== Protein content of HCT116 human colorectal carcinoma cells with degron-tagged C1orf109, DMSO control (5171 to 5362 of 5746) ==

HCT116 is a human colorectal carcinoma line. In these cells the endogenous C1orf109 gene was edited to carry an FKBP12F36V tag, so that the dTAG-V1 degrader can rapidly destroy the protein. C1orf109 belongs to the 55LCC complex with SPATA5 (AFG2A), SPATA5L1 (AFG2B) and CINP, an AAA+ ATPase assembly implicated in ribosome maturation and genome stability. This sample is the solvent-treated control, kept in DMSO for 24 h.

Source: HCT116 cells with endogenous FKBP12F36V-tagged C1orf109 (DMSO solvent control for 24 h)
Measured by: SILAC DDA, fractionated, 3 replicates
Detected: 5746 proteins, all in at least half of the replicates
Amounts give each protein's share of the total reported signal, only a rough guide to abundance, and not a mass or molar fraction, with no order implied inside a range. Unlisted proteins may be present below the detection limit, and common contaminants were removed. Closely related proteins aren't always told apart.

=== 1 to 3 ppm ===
ACOX3 (Peroxisomal acyl-coenzyme A oxidase 3)
ADAT2 (tRNA-specific adenosine deaminase 2)
ADGRE2 (Adhesion G protein-coupled receptor E2)
AGPAT1 (1-acyl-sn-glycerol-3-phosphate acyltransferase alpha)
ALKBH4 (Alpha-ketoglutarate-dependent dioxygenase alkB homolog 4)
ANGEL1 (Protein angel homolog 1)
ARG2 (Arginase-2, mitochondrial)
ARHGEF10L (Rho guanine nucleotide exchange factor 10-like protein)
ARHGEF3 (Rho guanine nucleotide exchange factor 3)
ARHGEF5 (Rho guanine nucleotide exchange factor 5)
ARPC1A (Actin-related protein 2/3 complex subunit 1A)
ASF1B (Histone chaperone ASF1B)
ATF3 (Cyclic AMP-dependent transcription factor ATF-3)
AURKB (Aurora kinase B)
BDH2 (Dehydrogenase/reductase SDR family member 6)
BLOC1S3 (Biogenesis of lysosome-related organelles complex 1 subunit 3)
BOK (Bcl-2-related ovarian killer protein)
BOLA1 (BolA-like protein 1)
BUB1B (Mitotic checkpoint serine/threonine-protein kinase BUB1 beta)
C15orf40 (UPF0235 protein C15orf40)
C2CD5 (C2 domain-containing protein 5)
CARNMT1 (Carnosine N-methyltransferase)
CCNDBP1 (Cyclin-D1-binding protein 1)
CCNL1 (Cyclin-L1)
CCNL2 (Cyclin-L2)
CDC23 (Cell division cycle protein 23 homolog)
CDC42EP2 (Cdc42 effector protein 2)
CEP43 (Centrosomal protein 43)
CHEK1 (Serine/threonine-protein kinase Chk1)
CMTR2 (Cap-specific mRNA (nucleoside-2'-O-)-methyltransferase 2)
CNOT6L/CNOT6 (CCR4-NOT transcription complex subunit 6-like)
COMP (Cartilage oligomeric matrix protein)
CRTC2 (CREB-regulated transcription coactivator 2)
CTDSP1 (Carboxy-terminal domain RNA polymerase II polypeptide A small phosphatase 1)
DAGLB (Diacylglycerol lipase-beta)
DCTN5 (Dynactin subunit 5)
DFFB (DNA fragmentation factor subunit beta)
DGCR8 (Microprocessor complex subunit DGCR8)
DSN1 (Kinetochore-associated protein DSN1 homolog)
DYM (Dymeclin)
EAF1 (ELL-associated factor 1)
ELOVL5 (Very long chain fatty acid elongase 5)
ELP4 (Elongator complex protein 4)
EP400 (E1A-binding protein p400)
ERCC1 (DNA excision repair protein ERCC-1)
ERO1B (ERO1-like protein beta)
FAM118A (Protein FAM118A)
FAM234A (Protein FAM234A)
FBXL6 (F-box/LRR-repeat protein 6)
FBXO28 (F-box only protein 28)
FIBP (Acidic fibroblast growth factor intracellular-binding protein)
GDPGP1 (GDP-D-glucose phosphorylase 1)
GPBP1L1 (Vasculin-like protein 1)
GRK6 (G protein-coupled receptor kinase 6)
GTF2H3 (General transcription factor IIH subunit 3)
HAX1 (HCLS1-associated protein X-1)
HLCS (Biotin--protein ligase)
HMG20B (SWI/SNF-related matrix-associated actin-dependent regulator of chromatin subfamily E member 1-related)
HSPB8 (Heat shock protein beta-8)
ICMT (Protein-S-isoprenylcysteine O-methyltransferase)
IFT74 (Intraflagellar transport protein 74 homolog)
ITPRIP (Inositol 1,4,5-trisphosphate receptor-interacting protein)
KCTD10 (BTB/POZ domain-containing adapter for CUL3-mediated RhoA degradation protein 3)
KDM1B (Lysine-specific histone demethylase 2)
KIDINS220 (Kinase D-interacting substrate of 220 kDa)
KIF22 (Kinesin-like protein KIF22)
KIFAP3 (Kinesin-associated protein 3)
KLC4 (Kinesin light chain 4)
LAMC2 (Laminin subunit gamma-2)
LRRC41 (Leucine-rich repeat-containing protein 41)
LY6D (Lymphocyte antigen 6D)
LYRM1 (LYR motif-containing protein 1)
LZTS2 (Leucine zipper putative tumor suppressor 2)
MAP7D1 (MAP7 domain-containing protein 1)
MAPK8IP3 (C-Jun-amino-terminal kinase-interacting protein 3)
MEA1 (Male-enhanced antigen 1)
MED10 (Mediator of RNA polymerase II transcription subunit 10)
MGAT2 (Alpha-1,6-mannosyl-glycoprotein 2-beta-N-acetylglucosaminyltransferase)
MIF4GD (MIF4G domain-containing protein)
MINK1 (Misshapen-like kinase 1)
MLLT6 (Protein AF-17)
MPP1 (55 kDa erythrocyte membrane protein)
MTMR12 (Myotubularin-related protein 12)
MTRES1 (Mitochondrial transcription rescue factor 1)
MTRF1L (Peptide chain release factor 1-like, mitochondrial)
MYO5B (Unconventional myosin-Vb)
N4BP1 (NEDD4-binding protein 1)
NAGA (Alpha-N-acetylgalactosaminidase)
NEK7/NEK6 (Serine/threonine-protein kinase Nek7)
NES (Nestin)
NHEJ1 (Non-homologous end-joining factor 1)
NISCH (Nischarin)
NKAPD1 (Uncharacterized protein NKAPD1)
NMNAT1 (Nicotinamide/nicotinic acid mononucleotide adenylyltransferase 1)
NMNAT3 (Nicotinamide/nicotinic acid mononucleotide adenylyltransferase 3)
NR2C2 (Nuclear receptor subfamily 2 group C member 2)
NR2F6 (Nuclear receptor subfamily 2 group F member 6)
NRBF2 (Nuclear receptor-binding factor 2)
NUBPL (Iron-sulfur cluster transfer protein NUBPL)
NUFIP1 (FMR1-interacting protein NUFIP1)
ORC1 (Origin recognition complex subunit 1)
PALM3 (Paralemmin-3)
PAN3 (PAN2-PAN3 deadenylation complex subunit PAN3)
PATL1 (Protein PAT1 homolog 1)
PCBD2 (Pterin-4-alpha-carbinolamine dehydratase 2)
PDCL (Phosducin-like protein)
PHF2 (Lysine-specific demethylase PHF2)
PHF21A (PHD finger protein 21A)
PHKG2 (Phosphorylase b kinase gamma catalytic chain, liver/testis isoform)
PI4KB (Phosphatidylinositol 4-kinase beta)
PIAS2 (E3 SUMO-protein ligase PIAS2)
PLEK2 (Pleckstrin-2)
POLA1 (DNA polymerase alpha catalytic subunit)
POLR2M (DNA-directed RNA polymerase II subunit GRINL1A, isoforms 4/5)
PPCDC (Phosphopantothenoylcysteine decarboxylase)
PPT2 (Lysosomal thioesterase PPT2)
PRKRIP1 (PRKR-interacting protein 1)
PTEN (Phosphatidylinositol 3,4,5-trisphosphate 3-phosphatase and dual-specificity protein phosphatase PTEN)
PTS (6-pyruvoyl tetrahydrobiopterin synthase)
PUSL1 (tRNA pseudouridine synthase-like 1)
R3HDM1 (R3H domain-containing protein 1)
RAB33B (Ras-related protein Rab-33B)
RAB38 (Ras-related protein Rab-38)
RAB3A (Ras-related protein Rab-3A)
RAD18 (E3 ubiquitin-protein ligase RAD18)
RARS2 (Probable arginine--tRNA ligase, mitochondrial)
RBM24/RBM38 (RNA-binding protein 24)
RBSN (Rabenosyn-5)
RCE1 (CAAX prenyl protease 2)
RHOBTB3 (Rho-related BTB domain-containing protein 3)
RPP14 (Ribonuclease P protein subunit p14)
SCAI (Protein SCAI)
SCYL3 (Protein-associating with the carboxyl-terminal domain of ezrin)
SELENOM (Selenoprotein M)
SFXN2 (Sideroflexin-2)
SGF29 (SAGA-associated factor 29)
SIK3 (Serine/threonine-protein kinase SIK3)
SIPA1L3 (Signal-induced proliferation-associated 1-like protein 3)
SKIC2 (Superkiller complex protein 2)
SLBP (Histone RNA hairpin-binding protein)
SLC25A15 (Mitochondrial ornithine transporter 1)
SLC25A29 (Mitochondrial basic amino acids transporter)
SLC30A6 (Zinc transporter 6)
SLC38A5 (Sodium-coupled neutral amino acid transporter 5)
SLC39A10 (Zinc transporter ZIP10)
SMARCD1 (SWI/SNF-related matrix-associated actin-dependent regulator of chromatin subfamily D member 1)
SPINDOC (Spindlin interactor and repressor of chromatin-binding protein)
SPPL2A (Signal peptide peptidase-like 2A)
SPRED1 (Sprouty-related, EVH1 domain-containing protein 1)
SRCAP (Helicase SRCAP)
STK38 (Serine/threonine-protein kinase 38)
SUGCT (Succinyl-CoA:glutarate CoA-transferase)
TAB3 (TGF-beta-activated kinase 1 and MAP3K7-binding protein 3)
TAF12 (Transcription initiation factor TFIID subunit 12)
TAF6L (TAF6-like RNA polymerase II p300/CBP-associated factor-associated factor 65 kDa subunit 6L)
TAF7 (Transcription initiation factor TFIID subunit 7)
TARS3 (Threonine--tRNA ligase 2, cytoplasmic)
TBC1D23 (TBC1 domain family member 23)
TCIRG1 (V-type proton ATPase 116 kDa subunit a 3)
TCP11L1 (T-complex protein 11-like protein 1)
TEAD3 (Transcriptional enhancer factor TEF-5)
TGFA (Protransforming growth factor alpha)
TMOD2 (Tropomodulin-2)
TNFSF9 (Tumor necrosis factor ligand superfamily member 9)
TPRG1L (Tumor protein p63-regulated gene 1-like protein)
TPST1 (Protein-tyrosine sulfotransferase 1)
TRIM56 (E3 ubiquitin-protein ligase TRIM56)
TRIO (Triple functional domain protein)
TRNAU1AP (tRNA selenocysteine 1-associated protein 1)
TSR2 (Pre-rRNA-processing protein TSR2 homolog)
TTC38 (Tetratricopeptide repeat protein 38)
TUBGCP4 (Gamma-tubulin complex component 4)
UBE2J1 (Ubiquitin-conjugating enzyme E2 J1)
UBP1 (Upstream-binding protein 1)
UCKL1 (Uridine-cytidine kinase-like 1)
UIMC1 (BRCA1-A complex subunit RAP80)
URGCP (Up-regulator of cell proliferation)
USE1 (Vesicle transport protein USE1)
VPS26C (Vacuolar protein sorting-associated protein 26C)
VPS39 (Vam6/Vps39-like protein)
WASHC3 (WASH complex subunit 3)
WDR13 (WD repeat-containing protein 13)
WDR37 (WD repeat-containing protein 37)
WDR4 (tRNA (guanine-N(7)-)-methyltransferase non-catalytic subunit WDR4)
WDR45B (WD repeat domain phosphoinositide-interacting protein 3)
ZBTB7A (Zinc finger and BTB domain-containing protein 7A)
ZBTB7B (Zinc finger and BTB domain-containing protein 7B)
ZFYVE9 (Zinc finger FYVE domain-containing protein 9)
ZMYM3 (Zinc finger MYM-type protein 3)
ZNF281 (Zinc finger protein 281)
ZNF692 (Zinc finger protein 692)
ZNFX1 (NFX1-type zinc finger-containing protein 1)